sbcC, Nuclease SbcCD subunit C, Staphylococcus aureus

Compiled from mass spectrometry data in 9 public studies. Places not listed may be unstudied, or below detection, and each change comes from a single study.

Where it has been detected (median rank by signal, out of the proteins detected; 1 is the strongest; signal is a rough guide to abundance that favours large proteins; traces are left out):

cultured cells [no. 880 of 1600 (8 studies, middle half 520 to 1000)]

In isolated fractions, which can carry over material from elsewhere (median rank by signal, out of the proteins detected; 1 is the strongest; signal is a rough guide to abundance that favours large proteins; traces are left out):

cultured cells, cell surface [no. 190 of 750 (1 study)]

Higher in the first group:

cefazolin (16 µg/mL) vs untreated, in Staphylococcus aureus USA300 JE2 cultures in BHI broth: 2.4× (n=3)
growth on bovine serum vs growth on BHI, in Staphylococcus aureus JE2 (MRSA) cultures grown on agar: 2.1× (n=5)

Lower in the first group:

growth in milk vs growth on bovine serum, in Staphylococcus aureus JE2 (MRSA) cultures grown on agar: 1.5× (n=5)